# Dihydropyrimidine dehydrogenase [NADP(+)] (Dpyd), Rattus norvegicus

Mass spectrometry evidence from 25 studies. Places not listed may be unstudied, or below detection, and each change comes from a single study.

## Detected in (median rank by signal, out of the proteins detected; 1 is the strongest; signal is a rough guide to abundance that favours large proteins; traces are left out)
liver [rank 710 of 3300 (13 studies, middle half 480 to 850)]
submandibular gland [rank 1100 of 4700 (1 study)]
primary hepatocytes [rank 1400 of 2200 (1 study)]
kidney [rank 2300 of 5100 (5 studies, 1900 to 3500)]
lung [rank 3000 of 7600 (2 studies, 2700 to 3300)]
glomerulus [rank 2900 of 6200 (1 study)]
lateral septum [rank 2400 of 3800 (1 study)]
neurointermediate lobe of pituitary [rank 3300 of 7400 (2 studies, 3300 to 3400)]

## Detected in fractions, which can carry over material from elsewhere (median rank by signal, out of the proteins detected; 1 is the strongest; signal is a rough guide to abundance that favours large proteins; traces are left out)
liver, microsomes [rank 1200 of 5400 (1 study)]

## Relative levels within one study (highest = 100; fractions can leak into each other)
liver 100, kidney 10, lung 6, brain 6, down to testis 2

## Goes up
precision-cut liver slices from adult Wistar rats cultured ex vivo | collagenase (24 h) vs untreated | 2.9× (n=3)

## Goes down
colonic epithelial cells isolated from male Wistar Munich rats | bile acid diet (1% w/w, 10 days) vs control diet | 1.7× (n=5)

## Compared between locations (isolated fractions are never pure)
Rattus norvegicus | brain vs liver | quantified only in liver (n=3)
Rattus norvegicus | tubules vs glomeruli, after ex vivo perifusion | 7.7× lower (n=3)
Rattus norvegicus | liver vs brain | 16× higher (n=8, technical repeats)
Rattus norvegicus | lung vs kidney | 1.6× lower (n=4)
Rattus norvegicus | testis vs liver, both fresh frozen | 9.4× lower (n=4)
Rattus norvegicus | testis vs kidney | 6.1× lower (n=4)
Rattus norvegicus | testis vs liver | quantified only in liver (n=3)